Mus musculus Malectin (Mlec) (entries 1 to 245 of 490)

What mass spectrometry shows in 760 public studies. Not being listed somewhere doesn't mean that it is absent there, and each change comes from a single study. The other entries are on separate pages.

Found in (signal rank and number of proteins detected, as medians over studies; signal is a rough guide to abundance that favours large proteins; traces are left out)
  intestinal crypt (Paneth cell-enriched)	#100 of 1000 (1 study)
  Paneth cells (Mus musculus with Salmonella enterica)	#220 of 4600 (1 study)
  hematopoietic progenitor cells	#260 of 6600 (1 study)
  Paneth cells	#230 of 4600 (1 study)
  intestinal epithelial cells	#310 of 7300 (1 study)
  hepatoma cells	#370 of 8600 (1 study)
  blood basophils	#250 of 3700 (1 study)
  tenocytes	#370 of 6200 (1 study)
  pancreatic islets	#360 of 5500 (7 studies, 110 to 610)
  dorsal root ganglion	#440 of 7900 (3 studies, 350 to 640)
  colon epithelium (Mus musculus with Citrobacter rodentium)	#400 of 6300 (1 study)
  pancreas	#360 of 4800 (4 studies, 260 to 500)
  γδT17 cells	#420 of 6100 (1 study)
  gastric epithelial cells	#360 of 4400 (1 study)
  calvarial osteoblasts	#400 of 4800 (1 study)
  intestinal smooth muscle	#180 of 960 (1 study)
  colon epithelial cells	#400 of 4700 (5 studies, 230 to 1500)
  bone marrow inflammatory monocytes	#500 of 6700 (1 study)
  Hoxb8-FL cells	#320 of 2600 (1 study)
  embryo head	#540 of 7400 (1 study)
  cultured microglia	#530 of 7000 (1 study)
  bone marrow neutrophils	#420 of 3700 (4 studies, 310 to 490)
  late 2-cell embryo	#500 of 5200 (2 studies, 400 to 600)
  MutuDC cells	#570 of 6400 (1 study)
  cardiac outflow tract	#570 of 6200 (1 study)
  lymph node fibroblastic reticular cells	#380 of 2800 (1 study)
  leukemia stem cells	#570 of 6100 (2 studies, 460 to 680)
  small intestine epithelium	#480 of 4200 (2 studies, 330 to 630)
  forebrain excitatory neurons	#500 of 4700 (1 study)
  microglia	#550 of 5600 (10 studies, middle half 410 to 740)
  podocytes	#550 of 5500 (2 studies, 540 to 550)
  intestinal juice	#140 of 360 (1 study)
  peritoneal mast cells	#520 of 4700 (1 study)
  late 1-cell embryo	#550 of 5200 (2 studies, 500 to 610)
  small intestine	#600 of 6000 (2 studies, 310 to 900)
  kidney tubules	#610 of 6100 (2 studies, 570 to 640)
  Th2 cells	#660 of 7200 (2 studies, 620 to 700)
  intestinal crypts	#480 of 3800 (2 studies, 180 to 780)
  cortical astrocytes	#490 of 3900 (2 studies, 400 to 580)
  fetal liver HSPCs	#490 of 3800 (1 study)
  intestinal villus	#260 of 1000 (1 study)
  lung fibroblasts	#700 of 7100 (1 study)
  gonadal white adipocytes	#730 of 7600 (1 study)
  MII oocytes	#600 of 5200 (3 studies, 490 to 900)
  skin fibroblasts	#620 of 5400 (1 study)
  Hoxb8-derived neutrophils	#540 of 3900 (1 study)
  cancer-associated fibroblasts	#660 of 5500 (1 study)
  IMG microglial cells	#800 of 7700 (2 studies)
  astrocytes	#770 of 6800 (2 studies, 760 to 770)
  sciatic nerve	#740 of 6400 (5 studies, 660 to 1100)
  lineage-negative bone marrow cells	#590 of 4000 (1 study)
  spinal cord macrophages	#870 of 8400 (1 study)
  lung neutrophils	#600 of 4000 (2 studies, 400 to 800)
  hepatocytes	#690 of 5300 (4 studies, 540 to 970)
  forebrain	#850 of 7600 (1 study)
  superior mesenteric artery	#480 of 2400 (1 study)
  blood progenitor cells	#900 of 8300 (1 study)
  T cells	#710 of 5100 (4 studies, 440 to 870)
  cortical cultures (Mus musculus with Human alphaherpesvirus 1)	#640 of 4100 (1 study)
  Hoxb8 progenitor cells	#700 of 4800 (1 study)
  stomach	#890 of 7700 (3 studies, 890 to 1600)
  preMegE bone marrow progenitors	#660 of 4200 (1 study)
  mast cells	#840 of 6600 (1 study)
  cortical cultures	#680 of 4200 (1 study)
  gonadal white adipose tissue	#340 of 1000 (1 study)
  peritoneal macrophages	#860 of 6800 (1 study)
  alveolar type 2 cells	#660 of 3700 (1 study)
  jejunum	#720 of 4500 (4 studies, 440 to 900)
  distal colon	#830 of 6000 (1 study)
  extensor digitorum longus muscle	#630 of 3400 (2 studies, 520 to 730)
  bone marrow-derived dendritic cells	#590 of 2900 (2 studies, 410 to 770)
  intestinal organoids	#750 of 4600 (3 studies, 480 to 1100)
  N9 microglia	#880 of 6300 (1 study)
  back skin dermis	#480 of 1900 (1 study)
  Y1 cells	#650 of 3400 (1 study)
  primary hepatocytes	#790 of 4900 (2 studies, 690 to 890)
  proximal colon	#870 of 5900 (1 study)
  prostate	#630 of 3100 (2 studies, 520 to 750)
  spinal cord stem cell cultures	#800 of 4900 (1 study)
  kidney	#810 of 4800 (28 studies, middle half 630 to 1000)
  quadriceps muscle	#650 of 3100 (3 studies, 420 to 1300)
  liver-recruited macrophages	#790 of 4600 (1 study)
  testis	#840 of 5200 (9 studies, middle half 590 to 870)
  glomerular endothelial cells	#740 of 4000 (1 study)
  MIN6 cells	#890 of 5600 (2 studies, 520 to 1300)
  3T3-L1 adipocytes	#640 of 3000 (1 study)
  inhibitory forebrain neurons	#730 of 3800 (1 study)
  granulosa cells	#680 of 3200 (1 study)
  spinal cord neural stem cells	#880 of 5400 (1 study)
  naive CD8+ T cells	#830 of 4700 (2 studies, 790 to 870)
  splenic red pulp macrophages	#980 of 6400 (1 study)
  adipose tissue	#990 of 6500 (1 study)
  B16-F10 cells	#1100 of 7400 (1 study)
  cortical GFP-negative cells	#780 of 3900 (2 studies, 640 to 910)
  calvaria	#840 of 4600 (1 study)
  Hoxb8-derived macrophages	#890 of 5100 (2 studies, 630 to 1100)
  ovary	#1000 of 6900 (2 studies, 550 to 1500)
  CD4+ T cells	#980 of 6100 (9 studies, middle half 780 to 1500)
  peritoneal exudate cells	#860 of 4700 (1 study)
  AML cells	#940 of 5600 (1 study)
  pericytes	#890 of 5000 (1 study)
  epididymal white adipose tissue	#930 of 5500 (4 studies, 230 to 1400)
  natural killer cells	#850 of 4600 (2 studies, 670 to 1000)
  visceral adipose tissue	#1000 of 6300 (2 studies, 770 to 1200)
  spleen B cells	#980 of 5900 (2 studies, 950 to 1000)
  intestine	#990 of 6000 (4 studies, 350 to 1600)
  thymus	#1100 of 7800 (3 studies, 1100 to 1300)
  nucleus pulposus	#840 of 4300 (1 study)
  pulmonary artery smooth muscle cells	#610 of 2200 (1 study)
  pancreatic epithelial cells	#950 of 5400 (1 study)
  activated T cells	#630 of 2300 (1 study)
  kidney abscess (Mus musculus with Staphylococcus aureus)	#610 of 2100 (1 study)
  alveolar macrophages	#840 of 4000 (1 study)
  marginal zone B cells	#960 of 4900 (1 study)
  splenic marginal zone B cells	#960 of 4900 (1 study)
  spleen	#1100 of 6300 (12 studies, middle half 950 to 1600)
  skeletal muscle	#810 of 3500 (14 studies, middle half 600 to 1400)
  MEF cells	#990 of 5100 (1 study)
  C2C12 myotubes	#850 of 3700 (4 studies, 480 to 940)
  oocytes	#840 of 3600 (4 studies, 610 to 2900)
  Hepa 1-6 cells	#1100 of 6100 (2 studies, 870 to 1300)
  4-cell embryo	#640 of 2000 (3 studies, 530 to 990)
  mesangial cells	#830 of 3500 (1 study)
  B16 cells	#1100 of 5600 (1 study)
  embryonic fibroblasts	#1000 of 5000 (25 studies, middle half 660 to 1400)
  kidney cortex	#600 of 1700 (2 studies, 540 to 670)
  cecal submucosal edema	#660 of 2100 (1 study)
  back skin	#870 of 3600 (1 study)
  CD8+ T cells	#1200 of 6600 (13 studies, middle half 1000 to 1700)
  subcutaneous adipose tissue	#1200 of 6200 (2 studies, 850 to 1400)
  tail tendon	#700 of 2300 (1 study)
  pelvis	#1100 of 6100 (1 study)
  GT1-7 cells	#890 of 3700 (1 study)
  cardiomyocytes	#1100 of 5800 (2 studies, 950 to 1300)
  Ba/F3 cells	#1000 of 4900 (3 studies, 910 to 1400)
  bone marrow-derived dendritic cells (Mus musculus with Murine coronavirus)	#750 of 2600 (1 study)
  heart left ventricle	#1100 of 5000 (3 studies, 860 to 1200)
  sperm	#970 of 4200 (3 studies, 530 to 970)
  KP-1 cells	#900 of 3600 (1 study)
  B cells	#1200 of 6000 (3 studies, 630 to 1400)
  bone marrow pro/pre-B cells	#980 of 4200 (1 study)
  C2C12 cells	#1200 of 6100 (2 studies, 720 to 1600)
  forearm bone	#1200 of 6400 (1 study)
  ear dermis	#680 of 2000 (1 study)
  colon	#910 of 3400 (11 studies, middle half 800 to 1200)
  T-cell blasts	#1000 of 4100 (1 study)
  bone marrow	#1000 of 4400 (4 studies, 900 to 1600)
  J774A.1 cells	#1200 of 5900 (1 study)
  bone marrow-derived macrophages	#1000 of 4300 (12 studies, middle half 920 to 1100)
  cortico-hippocampal neurons	#980 of 3800 (1 study)
  liver	#1100 of 4800 (86 studies, middle half 870 to 1400)
  kidney glomerulus	#1500 of 8800 (1 study)
  preCFU-E bone marrow progenitors	#1100 of 4400 (1 study)
  bone marrow monocytes	#1000 of 4100 (1 study)
  hippocampal neurons	#1400 of 7300 (2 studies, 1200 to 1500)
  LLC cells	#1200 of 5500 (1 study)
  embryo	#1200 of 5400 (2 studies, 510 to 1900)
  metaphase II oocytes	#660 of 1600 (1 study)
  cytotoxic T cells	#1300 of 6600 (5 studies, 1100 to 1600)
  activated B cells	#1500 of 7800 (2 studies, 1400 to 1500)
  pancreatic cancer cells	#1400 of 7100 (1 study)
  brain endothelial cells	#1100 of 4300 (5 studies, 760 to 1300)
  tendon	#1000 of 3600 (1 study)
  germinal vesicle oocytes	#1000 of 3800 (2 studies, 640 to 1400)
  thoracic aorta	#1500 of 7900 (1 study)
  abscess interface (Mus musculus with Staphylococcus aureus)	#790 of 2200 (1 study)
  dorsal root ganglion macrophages	#730 of 1900 (1 study)
  fibroblasts	#1400 of 6400 (2 studies, 830 to 1900)
  preosteoclasts	#1300 of 5600 (1 study)
  femur	#1300 of 6200 (1 study)
  paw skin	#1400 of 6900 (2 studies, 1300 to 1500)
  ileum	#680 of 1600 (3 studies, 330 to 700)
  colon enterocytes	#660 of 1500 (1 study)
  NIH-3T3 cells	#1200 of 4900 (7 studies, 880 to 2000)
  CT26 cells	#790 of 2100 (1 study)
  glomerulus	#1100 of 4200 (5 studies, 730 to 3600)
  neural stem cells	#1000 of 3600 (4 studies, 800 to 2000)
  glomeruli	#1700 of 9700 (1 study)
  BV-2 cells	#1400 of 6100 (4 studies, 1200 to 1700)
  lymph node T cells	#1500 of 7000 (1 study)
  2-cell embryo	#750 of 1800 (2 studies, 600 to 910)
  diaphragm	#1400 of 6100 (1 study)
  BMA3.1A7 cells	#1300 of 5500 (1 study)
  NSC-34 cells	#1400 of 6300 (1 study)
  KPK cells	#1100 of 3700 (1 study)
  lung tumor	#1300 of 5000 (2 studies, 1000 to 1500)
  colon tuft cells	#510 of 830 (1 study)
  brainstem	#1300 of 5000 (2 studies, 1200 to 1300)
  Neuro-2a cells	#1500 of 6900 (3 studies, 1100 to 3700)
  Th17 cells	#1200 of 4600 (2 studies, 1100 to 1300)
  LM3 cells	#1400 of 5800 (1 study)
  muscle	#1100 of 3500 (2 studies, 970 to 1200)
  nucleus accumbens	#1300 of 5400 (1 study)
  muscle stem cells	#1400 of 5900 (2 studies, 1100 to 1600)
  somites	#1600 of 7500 (1 study)
  8-cell embryo	#790 of 1900 (4 studies, 750 to 1300)
  flexor digitorum brevis muscle	#740 of 1700 (1 study)
  colon secretory progenitor cells	#620 of 1100 (1 study)
  colon absorptive progenitor cells	#750 of 1600 (1 study)
  gonadal adipose tissue	#1500 of 6400 (1 study)
  ML-1 cells	#1500 of 7000 (1 study)
  aorta	#1200 of 4000 (4 studies, 950 to 1500)
  suprachiasmatic nucleus	#720 of 1500 (1 study)
  anterior presomitic mesoderm	#1600 of 7500 (1 study)
  thalamus	#1800 of 8800 (1 study)
  naive CD4+ T cells	#1100 of 3500 (4 studies, 370 to 1600)
  NCU10K cells	#1100 of 3600 (1 study)
  cortical thymic epithelial cells	#1000 of 2900 (1 study)
  RAW264.7 cells (Mus musculus with Streptococcus suis)	#1000 of 2800 (1 study)
  cecum	#1200 of 4200 (1 study)
  CGR8 cells	#1500 of 6000 (1 study)
  skeletal muscle fibers	#820 of 1800 (1 study)
  sublingual gland	#1200 of 3900 (1 study)
  embryonic cerebral cortex	#1500 of 6200 (2 studies, 1100 to 1900)
  round spermatids	#1500 of 6100 (2 studies, 840 to 2200)
  brown adipose tissue	#1300 of 4300 (11 studies, middle half 1000 to 1400)
  lacrimal gland	#740 of 1500 (1 study)
  osteoclasts	#1100 of 3400 (1 study)
  forepaw	#1100 of 3500 (1 study)
  cortical projection neurons	#730 of 1400 (1 study)
  blood myeloid cells	#1500 of 6000 (1 study)
  Purkinje cells	#990 of 2600 (1 study)
  lens	#1100 of 3100 (2 studies, 780 to 1400)
  large intestine	#1700 of 7300 (1 study)
  cerebellum	#1500 of 5700 (8 studies, middle half 1400 to 1900)
  1-cell embryo	#880 of 2000 (2 studies, 640 to 1100)
  cerebral microvessels	#940 of 2300 (1 study)
  pancreatic cancer organoids	#1400 of 5100 (1 study)
  gastrocnemius muscle	#1200 of 3400 (5 studies, 760 to 1200)
  posterior presomitic mesoderm	#1700 of 7400 (1 study)
  RAW264.7 cells	#1400 of 4900 (5 studies, 1000 to 1900)
  subcutaneous white adipose tissue	#1600 of 6100 (3 studies, 1500 to 1800)
  neuroblastoma tumor	#1800 of 8200 (2 studies, 1200 to 2500)
  morula	#1200 of 3300 (3 studies, 970 to 1400)
  cerebrospinal fluid	#900 of 1900 (3 studies, 650 to 1200)
  mixed forebrain culture	#1200 of 3300 (1 study)
  small cell lung cancer cells	#1600 of 5700 (1 study)
  embryonic stem cells	#1500 of 5000 (24 studies, middle half 1000 to 1800)
  prefrontal cortex	#1600 of 5600 (4 studies, 1600 to 2400)
  submandibular gland	#1300 of 3900 (1 study)
  cortical neurons	#1500 of 5200 (8 studies, middle half 1500 to 1800)
  lung adenocarcinoma cells	#1600 of 5500 (1 study)
  head	#1700 of 5800 (1 study)
  ileum (Mus musculus with Schistosoma mansoni)	#720 of 1100 (1 study)
  lung tumor-derived cells	#940 of 1800 (1 study)